ncl – Nucleolin in Salmo salar

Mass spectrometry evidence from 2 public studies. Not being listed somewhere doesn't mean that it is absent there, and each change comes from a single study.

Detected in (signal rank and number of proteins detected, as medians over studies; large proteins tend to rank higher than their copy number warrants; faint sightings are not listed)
• pituitary gland: no. 580 of 9400 (1 study)
• skin mucus: no. 180 of 860 (1 study)
• cerebellum: no. 900 of 9300 (1 study)
• telencephalon: no. 1600 of 9700 (1 study)
• optic tectum: no. 2200 of 9400 (1 study)
• medulla oblongata: no. 3500 of 9100 (1 study)